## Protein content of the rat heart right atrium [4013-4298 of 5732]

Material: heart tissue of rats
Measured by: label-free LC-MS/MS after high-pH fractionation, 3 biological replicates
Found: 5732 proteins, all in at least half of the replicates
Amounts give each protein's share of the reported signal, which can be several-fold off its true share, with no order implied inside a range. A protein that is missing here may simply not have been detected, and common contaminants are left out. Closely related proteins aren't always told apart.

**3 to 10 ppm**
transporter 2, ATP-binding cassette, sub-family B (MDR/TAP) (Abcb3) [ENSRNOP00000067594]
ATP-binding cassette, subfamily D (ALD), member 1 (Abcd1) [ENSRNOP00000025863]
Acyl-CoA dehydrogenase family member 11 (Acad11) [B3DMA2]
Acyl-CoA-binding domain-containing protein 6 (Acbd6) [Q5RJK8]
acyl-CoA thioesterase 3 (Acot3) [ENSRNOP00000048520]
adenosine deaminase-like (Adal) [ENSRNOP00000016529]
aarF domain containing kinase 1 (Adck1) [ENSRNOP00000016962]
latrophilin 2 (Adgrl2) [ENSRNOP00000042136]
1-acylglycerol-3-phosphate O-acyltransferase 1 (Agpat1) [ENSRNOP00000000500]
A kinase (PRKA) anchor protein 7 (Akap7) [ENSRNOP00000017617]
aldehyde dehydrogenase 1 family, member A2 (Aldh1a2) [ENSRNOP00000021757]
anaphase promoting complex subunit 1 (Anapc1) [ENSRNOP00000052727]
ankyrin repeat domain 50 (Ankrd50) [ENSRNOP00000043031]
Rho guanine nucleotide exchange factor 2 (Arhgef2) [Q5FVC2]
Rho guanine nucleotide exchange factor (GEF) 37 (Arhgef37) [ENSRNOP00000037964]
ADP-ribosylation factor-like 6 interacting protein 1 (Arl6ip1) [ENSRNOP00000024648]
ADP-ribosylation factor-like 8A (Arl8a) [ENSRNOP00000008163]
ATPase, H+ transporting, lysosomal accessory protein 1 (Atp6ap1) [ENSRNOP00000053134]
ancient ubiquitous protein 1 (Aup1) [ENSRNOP00000010602]
N-acetyllactosaminide beta-1,3-N-acetylglucosaminyltransferase-like (B3gnt1) [ENSRNOP00000067194]
BRCA2 and CDKN1A interacting protein (Bccip) [ENSRNOP00000024355]
B-Raf proto-oncogene, serine/threonine kinase (Braf) [ENSRNOP00000014604]
bromodomain containing 3 (Brd3) [ENSRNOP00000059977]
caspase recruitment domain family, member 6 (Card6) [ENSRNOP00000032723]
core-binding factor, beta subunit (Cbfb) [ENSRNOP00000019656]
chromobox homolog 5 (Cbx5) [ENSRNOP00000052163]
coiled-coil domain containing 124 (Ccdc124) [ENSRNOP00000025626]
centrosomal protein 131 (Cep131) [ENSRNOP00000005977]
ceramide synthase 2 (Cers2) [ENSRNOP00000028699]
Cilia- and flagella-associated protein 36 (Cfap36) [Q4V8E4]
calcium homeostasis endoplasmic reticulum protein (Cherp) [ENSRNOP00000017424]
choline phosphotransferase 1 (Chpt1) [ENSRNOP00000007305]
C-type lectin domain family 2, member G (Clec2g) [ENSRNOP00000037388]
C-x(9)-C motif containing 2 (Cmc2) [ENSRNOP00000014997]
Metal transporter CNNM4 (Cnnm4) [P0C588]
CCR4-NOT transcription complex, subunit 10 (Cnot10) [ENSRNOP00000013817]
canopy FGF signaling regulator 3 (Cnpy3) [ENSRNOP00000021868]
collagen, type IV, alpha 2 (Col4a2) [ENSRNOP00000054270]
copper metabolism (Murr1) domain containing 1 (Commd1) [ENSRNOP00000012751]
COMM domain containing 4 (Commd4) [ENSRNOP00000061735]
catechol-O-methyltransferase domain containing 1 (Comtd1) [ENSRNOP00000018897]
COX16 cytochrome c oxidase assembly homolog (S. cerevisiae) (Cox16) [ENSRNOP00000008954]
cleavage and polyadenylation specific factor 2, 100kDa (Cpsf2) [ENSRNOP00000008612]
Cyclic AMP-responsive element-binding protein 1 (Creb1) [P15337]
cartilage-associated protein-like (Crtapl1) [ENSRNOP00000068391]
crystallin, zeta (quinone reductase)-like 1 (Cryzl1) [ENSRNOP00000031695]
casein kinase 1, gamma 3 (Csnk1g3) [ENSRNOP00000022792]
catenin (cadherin associated protein), alpha-like 1 (Ctnnal1) [ENSRNOP00000014888]
Cytohesin-1 (Cyth1) [P97694]
death-associated protein (Dap) [ENSRNOP00000014439]
DEAD (Asp-Glu-Ala-Asp) box polypeptide 39A (Ddx39a) [ENSRNOP00000040666]
DEAD (Asp-Glu-Ala-Asp) box polypeptide 50 (Ddx50) [ENSRNOP00000000446]
Sphingolipid delta(4)-desaturase DES1 (Degs1) [Q5XIF5]
DENN domain-containing protein 5A (Dennd5a) [G3V7Q0]
Deoxyhypusine synthase (Dhps) [Q6AY53]
dehydrogenase E1 and transketolase domain containing 1 (Dhtkd1) [ENSRNOP00000059952]
DEAH (Asp-Glu-Ala-His) box polypeptide 29 (Dhx29) [ENSRNOP00000013854]
Dipeptidase 1 (Dpep1) [P31430]
Protein C-mannosyl-transferase DPY19L1 (Dpy19l1) [D4AD75]
D-tyrosyl-tRNA deacylase 2 (Dtd2) [ENSRNOP00000009020]
dynein light chain Tctex-type 1 (Dynlt1) [ENSRNOP00000024656]
argonaute RISC catalytic component 1 (Eif2c1) [ENSRNOP00000036978]
Eukaryotic translation initiation factor 2D (Eif2d) [Q5PPG7]
ER membrane protein complex subunit 4 (Emc4) [ENSRNOP00000007612]
endo-beta-N-acetylglucosaminidase (Engase) [ENSRNOP00000038006]
Enolase-phosphatase E1 (Enoph1) [Q5PPH0]
ectonucleotide pyrophosphatase/phosphodiesterase 4 (Enpp4) [ENSRNOP00000050116]
Uncharacterized protein (ENSRNOG00000002130) [ENSRNOP00000048378]
Uncharacterized protein (ENSRNOG00000010062) [ENSRNOP00000048400]
Uncharacterized protein (ENSRNOG00000042996) [ENSRNOP00000045274]
Uncharacterized protein (ENSRNOG00000049795) [ENSRNOP00000067049]
similar to guanylate binding protein family, member 6 (ENSRNOG00000050387) [ENSRNOP00000066765]
Uncharacterized protein (ENSRNOG00000050652) [ENSRNOP00000064935]
Uncharacterized protein (ENSRNOG00000050708) [ENSRNOP00000066273]
Exosome complex component RRP45 (Exosc9) [Q4QR75]
F11 receptor (F11r) [ENSRNOP00000006141]
NEFA-interacting nuclear protein NIP30 (Fam192a) [ENSRNOP00000024120]
family with sequence similarity 3, member C (Fam3c) [ENSRNOP00000007886]
family with sequence similarity 63, member B (Fam63b) [ENSRNOP00000020088]
F-box only protein 7 (Fbxo7) [Q68FS3]
ferredoxin 1-like (Fdx1l) [ENSRNOP00000028127]
Flap endonuclease 1 (Fen1) [Q5XIP6]
fasciculation and elongation protein zeta 2 (zygin II) (Fez2) [ENSRNOP00000049923]
factor interacting with PAPOLA and CPSF1 (Fip1l1) [ENSRNOP00000049728]
fat storage-inducing transmembrane protein 1 (Fitm1) [ENSRNOP00000025725]
FK506 binding protein 14 (Fkbp14) [ENSRNOP00000013205]
formin-like 3 (Fmnl3) [ENSRNOP00000029590]
GA binding protein transcription factor, alpha subunit (Gabpa) [ENSRNOP00000002115]
polypeptide N-acetylgalactosaminyltransferase 2 (Galnt2) [ENSRNOP00000062956]
guanidinoacetate N-methyltransferase (Gamt) [ENSRNOP00000036927]
GAR1 ribonucleoprotein (Gar1) [ENSRNOP00000013149]
growth arrest-specific 1 (Gas1) [ENSRNOP00000066915]
GATS protein-like 2 (Gatsl2) [ENSRNOP00000002033]
glycerophosphodiester phosphodiesterase 1 (Gde1) [ENSRNOP00000064735]
glucose-fructose oxidoreductase domain containing 1 (Gfod1) [ENSRNOP00000018739]
glutaminase 2 (liver, mitochondrial) (Gls2) [ENSRNOP00000018737]
Guanine nucleotide-binding protein subunit alpha-12 (Gna12) [Q63210]
guanine nucleotide binding protein (G protein), beta polypeptide 4 (Gnb4) [ENSRNOP00000014871]
Dihydroxyacetone phosphate acyltransferase (Gnpat) [Q9ES71]
glutathione S-transferase, theta 3 (Gstt3) [ENSRNOP00000055038]
2-hydroxyacyl-CoA lyase 1 (Hacl1) [Q8CHM7]
HCLS1-associated protein X-1 (Hax1) [Q7TSE9]
HEAT repeat containing 5A (Heatr5a) [ENSRNOP00000035775]
HGF activator (Hgfac) [ENSRNOP00000013257]
hypoxia-inducible factor 1, alpha subunit inhibitor (Hif1an) [ENSRNOP00000019070]
hydroxysteroid 11-beta dehydrogenase 1 (Hsd11b1) [ENSRNOP00000050581]
Heat shock-related 70 kDa protein 2 (Hspa2) [P14659]
HIV-1 Tat interactive protein 2 (Htatip2) [ENSRNOP00000030758]
interferon-induced protein with tetratricopeptide repeats 3 (Ifit3) [ENSRNOP00000033267]
Inhibitor of nuclear factor kappa-B kinase-interacting protein (Ikbip) [Q5EAJ6]
inositol monophosphatase 3-like (Impad1) [ENSRNOP00000066904]
IMP (inosine 5-monophosphate) dehydrogenase 1 (Impdh1) [ENSRNOP00000027173]
inositol polyphosphate-5-phosphatase F (Inpp5f) [ENSRNOP00000027630]
integrator complex subunit 1 (Ints1) [ENSRNOP00000057113]
integrin, beta 2 (Itgb2) [ENSRNOP00000001639]
integrin, beta 4 (Itgb4) [ENSRNOP00000059783]
Junctional adhesion molecule C (Jam3) [Q68FQ2]
kalirin, RhoGEF kinase (Kalrn) [ENSRNOP00000039072]
lysine (K)-specific demethylase 1A (Kdm1a) [ENSRNOP00000052846]
kinesin family member 21A (Kif21a) [ENSRNOP00000031911]
keratin 7 (Krt7) [ENSRNOP00000010660]
L antigen family, member 3 (Lage3) [ENSRNOP00000053152]
LIM domain and actin binding 1 (Lima1) [ENSRNOP00000063172]
lipase A, lysosomal acid, cholesterol esterase (Lipa) [ENSRNOP00000025845]
lipase maturation factor 2 (Lmf2) [ENSRNOP00000051363]
leucine rich repeat containing 20 (Lrrc20) [ENSRNOP00000000676]
Volume-regulated anion channel subunit LRRC8A (Lrrc8a) [Q4V8I7]
leucine rich repeat (in FLII) interacting protein 1 (Lrrfip1) [ENSRNOP00000045021]
leucine zipper protein 1 (Luzp1) [ENSRNOP00000016514]
LYR motif containing 1 (Lyrm1) [ENSRNOP00000035782]
lymphatic vessel endothelial hyaluronan receptor 1 (Lyve1) [ENSRNOP00000036731]
magnesium transporter 1 (Magt1) [ENSRNOP00000062502]
mitogen-activated protein kinase 1 interacting protein 1-like (Mapk1ip1l) [ENSRNOP00000059047]
MARVEL (membrane-associating) domain containing 1 (Marveld1) [ENSRNOP00000034288]
methyl-CpG binding domain protein 2 (Mbd2) [ENSRNOP00000016112]
mutated in colorectal cancers (Mcc) [ENSRNOP00000015172]
methionyl aminopeptidase type 1D (mitochondrial) (Metap1d) [ENSRNOP00000002081]
MIF4G domain containing (Mif4gd) [ENSRNOP00000005198]
Ubiquitin carboxyl-terminal hydrolase MINDY-1 (Mindy1) [Q5BJQ2]
myeloid cell nuclear differentiation antigen (Mnda) [ENSRNOP00000029762]
MRE11 meiotic recombination 11 homolog A (S. cerevisiae) (Mre11a) [ENSRNOP00000012940]
mitochondrial ribosomal protein S12 (Mrps12) [ENSRNOP00000027029]
mitochondrial translational initiation factor 3 (Mtif3) [ENSRNOP00000066295]
myotubularin related protein 12 (Mtmr12) [ENSRNOP00000036677]
mitochondrial translational release factor 1 (Mtrf1) [ENSRNOP00000067626]
microtubule associated tumor suppressor candidate 2 (Mtus2) [ENSRNOP00000060535]
multivesicular body subunit 12B (Mvb12b) [ENSRNOP00000023172]
myosin, heavy chain 10, non-muscle (Myh10) [ENSRNOP00000062744]
Arylamine N-acetyltransferase 1 (Nat1) [P50297]
nuclear cap binding protein subunit 1 (Ncbp1) [ENSRNOP00000038713]
Neurochondrin (Ncdn) [O35095]
neurofibromin 1 (Nf1) [ENSRNOP00000050393]
NIF3 NGG1 interacting factor 3-like 1 (S. cerevisiae) (Nif3l1) [ENSRNOP00000018014]
N-acetylneuraminate pyruvate lyase (Npl) [ENSRNOP00000003713]
NOP2/Sun domain family, member 4 (Nsun4) [ENSRNOP00000016714]
Oxidized purine nucleoside triphosphate hydrolase (Nudt1) [P53369]
nudix (nucleoside diphosphate linked moiety X)-type motif 11 (Nudt10) [ENSRNOP00000051378]
8-oxo-dGDP phosphatase NUDT18 (Nudt18) [Q641Y7]
nucleoporin 37 (Nup37) [ENSRNOP00000006760]
oxoglutarate dehydrogenase-like (Ogdhl) [ENSRNOP00000027054]
opioid growth factor receptor (Ogfr) [ENSRNOP00000012612]
OTU deubiquitinase 7B (Otud7b) [ENSRNOP00000039488]
oxidoreductase-like domain containing 1 (Oxld1) [ENSRNOP00000064002]
parkinson protein 2, E3 ubiquitin protein ligase (Park2) [ENSRNOP00000040511]
phosphodiesterase 4A, cAMP-specific (Pde4a) [ENSRNOP00000057815]
phosphodiesterase 6D, cGMP-specific, rod, delta (Pde6d) [ENSRNOP00000025262]
Protein disulfide-isomerase A5 (Pdia5) [Q5I0H9]
PDZ domain containing 8 (Pdzd8) [ENSRNOP00000063181]
peroxisomal biogenesis factor 11 beta (Pex11b) [ENSRNOP00000028811]
peroxisomal biogenesis factor 3 (Pex3) [ENSRNOP00000021524]
phosphatidylglycerophosphate synthase 1 (Pgs1) [ENSRNOP00000004007]
phosphatidylinositol glycan anchor biosynthesis, class K (Pigk) [ENSRNOP00000014725]
phosphatidylinositol glycan anchor biosynthesis, class T (Pigt) [ENSRNOP00000019761]
praja ring finger 2, E3 ubiquitin protein ligase (Pja2) [ENSRNOP00000021258]
phosphatidic acid phosphatase type 2B (Plpp3) [ENSRNOP00000011237]
Pleiotropic regulator 1 (Plrg1) [Q9WUC8]
phospholipid scramblase 4 (Plscr4) [ENSRNOP00000010765]
plexin domain containing 2 (Plxdc2) [ENSRNOP00000000155]
plexin B1 (Plxnb1) [ENSRNOP00000048230]
pinin, desmosome associated protein (Pnn) [ENSRNOP00000005439]
polymerase (RNA) II (DNA directed) polypeptide D (Polr2d) [ENSRNOP00000021738]
protein tyrosine phosphatase, receptor type, f polypeptide (PTPRF), interacting protein (liprin), alpha 1 (Ppfia1) [ENSRNOP00000032648]
Protein phosphatase 1 regulatory subunit 37 (Ppp1r37) [B2RYF1]
Serine/threonine-protein phosphatase 2A catalytic subunit beta isoform (Ppp2cb) [P62716]
protein phosphatase 2, regulatory subunit B, delta (Ppp2r2d) [ENSRNOP00000023139]
protein phosphatase 4, catalytic subunit (Ppp4c) [ENSRNOP00000026909]
protein phosphatase 4, regulatory subunit 2 (Ppp4r2) [ENSRNOP00000030661]
SMEK homolog 1, suppressor of mek1 (Dictyostelium) (Ppp4r3a) [ENSRNOP00000038439]
PRA1 domain family, member 2 (Praf2) [ENSRNOP00000048815]
cAMP-dependent protein kinase type II-beta regulatory subunit (Prkar2b) [P12369]
protein kinase C, epsilon (Prkce) [ENSRNOP00000020959]
pre-mRNA processing factor 3 (Prpf3) [ENSRNOP00000060155]
pre-mRNA processing factor 31 (Prpf31) [ENSRNOP00000018683]
phosphoribosyl transferase domain containing 1 (Prtfdc1) [ENSRNOP00000037534]
protein tyrosine phosphatase, non-receptor type 3 (Ptpn3) [ENSRNOP00000056382]
Protein preY, mitochondrial (Pyurf) [Q5U1Z8]
RAB31, member RAS oncogene family (Rab31) [ENSRNOP00000063486]
Ras-related protein Rab-8B (Rab8b) [P70550]
RAB guanine nucleotide exchange factor (GEF) 1 (Rabgef1) [ENSRNOP00000001196]
Ral GTPase activating protein, alpha subunit 2 (catalytic) (Ralgapa2) [ENSRNOP00000015637]
RAP1 GTPase activating protein 2 (Rap1gap2) [ENSRNOP00000060932]
arginyl-tRNA synthetase 2, mitochondrial (Rars2) [ENSRNOP00000011687]
zinc finger, FYVE domain containing 20 (Rbsn) [ENSRNOP00000015602]
rCG_21092 [ENSRNOP00000051268]
raftlin lipid raft linker 1 (Rftn1) [ENSRNOP00000015210]
similar to CG14967-PA (RGD1307929) [ENSRNOP00000016084]
similar to RIKEN cDNA 2310011J03 (RGD1359127) [ENSRNOP00000021940]
translocase of inner mitochondrial membrane 17 homolog B (yeast) (RGD1561744) [ENSRNOP00000059538]
similar to fatty acid translocase/CD36 (RGD1565355) [ENSRNOP00000068300]
similar to RIKEN cDNA D230025D16Rik (RGD621098) [ENSRNOP00000020003]
Rh-associated glycoprotein (Rhag) [ENSRNOP00000065437]
ras homolog family member B (Rhob) [ENSRNOP00000008008]
heat-responsive protein 12 (Rida) [ENSRNOP00000007430]
RAD50 interactor 1 (Rint1) [ENSRNOP00000047138]
receptor-interacting serine-threonine kinase 2 (Ripk2) [ENSRNOP00000012963]
ring finger protein 207 (Rnf207) [ENSRNOP00000047020]
ring finger protein 213 (Rnf213) [ENSRNOP00000049006]
replication protein A3 (Rpa3) [ENSRNOP00000011123]
RNA polymerase II associated protein 3 (Rpap3) [ENSRNOP00000009326]
polymerase (RNA) II (DNA directed) polypeptide H (RPB17) [ENSRNOP00000066627]
stromal cell derived factor 2 (Sdf2) [ENSRNOP00000016297]
Sec61 alpha 2 subunit (S. cerevisiae) (Sec61a2) [ENSRNOP00000036212]
Sep (O-phosphoserine) tRNA:Sec (selenocysteine) tRNA synthase (Sepsecs) [ENSRNOP00000065651]
serine active site containing 1 (Serac1) [ENSRNOP00000057269]
Mitochondrial ornithine transporter 1 (Slc25a15) [A0A0G2K309]
solute carrier family 25 (mitochondrial folate carrier) , member 32 (Slc25a32) [ENSRNOP00000006029]
solute carrier family 25, member 35 (Slc25a35) [ENSRNOP00000006597]
Sodium-coupled neutral amino acid symporter 2 (Slc38a2) [Q9JHE5]
solute carrier family 5 (sodium/choline cotransporter), member 7 (Slc5a7) [ENSRNOP00000014548]
SWI/SNF related, matrix associated, actin dependent regulator of chromatin, subfamily c, member 1 (Smarcc1) [ENSRNOP00000060434]
SWI/SNF related, matrix associated, actin dependent regulator of chromatin, subfamily d, member 3 (Smarcd3) [ENSRNOP00000061137]
SMG1 phosphatidylinositol 3-kinase-related kinase (Smg1) [ENSRNOP00000065280]
small integral membrane protein 8 (Smim8) [ENSRNOP00000031561]
Sphingomyelin phosphodiesterase 2 (Smpd2) [Q9ET64]
sorting nexin 18 (Snx18) [ENSRNOP00000063122]
spermatogenesis associated, serine-rich 2-like (Spats2l) [ENSRNOP00000021527]
spondin 1, extracellular matrix protein (Spon1) [ENSRNOP00000046944]
signal recognition particle 19 (Srp19) [ENSRNOP00000027418]
RNA polymerase II subunit A C-terminal domain phosphatase SSU72 (Ssu72) [Q4KLK9]
Serine/threonine-protein kinase STK11 (Stk11) [D4AE59]
syntaxin 16 (Stx16) [ENSRNOP00000062099]
suppressor of Ty 4 homolog 1 (S. cerevisiae) (Supt4h1) [ENSRNOP00000010448]
symplekin (Sympk) [ENSRNOP00000019814]
synaptotagmin-like 2 (Sytl2) [ENSRNOP00000048585]
transporter 1, ATP-binding cassette, sub-family B (MDR/TAP) (Tap1) [ENSRNOP00000000529]
tectonic family member 2 (Tctn2) [ENSRNOP00000001349]
THO complex subunit 6 homolog (Thoc6) [Q6AY87]
Metalloproteinase inhibitor 2 (Timp2) [P30121]
translational machinery associated 7 homolog (Tma7) [ENSRNOP00000065251]
transmembrane BAX inhibitor motif containing 6 (Tmbim6) [ENSRNOP00000048834]
transmembrane and coiled-coil domains 1 (Tmco1) [ENSRNOP00000005277]
Transmembrane emp24 domain-containing protein 1 (Tmed1) [Q5BK85]
transmembrane protein 120A (Tmem120a) [ENSRNOP00000001960]
transmembrane protein 87A (Tmem87a) [ENSRNOP00000011280]
TMEM9 domain family, member B (Tmem9b) [ENSRNOP00000063402]
TATA element modulatory factor 1 (Tmf1) [ENSRNOP00000059239]
Quinone oxidoreductase-like protein 2 (Tp53i3) [B0BNC9]
tryptase alpha/beta 1 (Tpsab1) [ENSRNOP00000025095]
tripartite motif-containing 47 (Trim47) [ENSRNOP00000010887]
tuberous sclerosis 1 (Tsc1) [ENSRNOP00000016904]
tuberous sclerosis 2 (Tsc2) [ENSRNOP00000016221]
Tetraspanin-13 (Tspan13) [Q5FVL6]
Thioredoxin domain-containing protein 15 (Txndc15) [Q5BJT4]
thioredoxin domain containing 9 (Txndc9) [ENSRNOP00000025098]
ubiquitin-like 7 (Ubl7) [ENSRNOP00000010083]
unc-119 homolog B (C. elegans) (Unc119b) [ENSRNOP00000001553]
UPF2 regulator of nonsense transcripts homolog (yeast) (Upf2) [ENSRNOP00000054878]
ubiquitin carboxyl-terminal hydrolase 40-like (Usp40) [ENSRNOP00000060806]
vacuolar protein sorting 33 homolog A (S. cerevisiae) (Vps33a) [ENSRNOP00000059816]
Vacuolar protein sorting-associated protein 33B (Vps33b) [Q63616]
vacuolar protein sorting 41 homolog (S. cerevisiae) (Vps41) [ENSRNOP00000063448]
Vacuolar protein sorting-associated protein 52 homolog (Vps52) [O55166]
vacuolar protein sorting 8 homolog (S. cerevisiae) (Vps8) [ENSRNOP00000055074]
coiled-coil domain containing 53 (Washc3) [ENSRNOP00000006903]
tRNA (34-2'-O)-methyltransferase regulator WDR6 (Wdr6) [Q5XFW6]
X-ray repair complementing defective repair in Chinese hamster cells 4 (Xrcc4) [ENSRNOP00000048754]
5-3 exoribonuclease 2 (Xrn2) [ENSRNOP00000016350]
Yip1 interacting factor homolog B (S. cerevisiae) (Yif1b) [ENSRNOP00000027987]
YLP motif containing 1 (Ylpm1) [ENSRNOP00000006492]
Ubiquitin thioesterase OTU1 (Yod1) [Q32Q05]
YTH domain family, member 1 (Ythdf1) [ENSRNOP00000037700]
zinc finger CCCH-type containing 7B (Zc3h7b) [ENSRNOP00000026205]
Palmitoyltransferase ZDHHC5 (Zdhhc5) [Q2THW7]
zinc finger protein 330 (Zfp330) [ENSRNOP00000004614]
zinc finger, FYVE domain containing 16 (Zfyve16) [ENSRNOP00000017705]
Zinc fingers and homeoboxes protein 2 (Zhx2) [Q80VX4]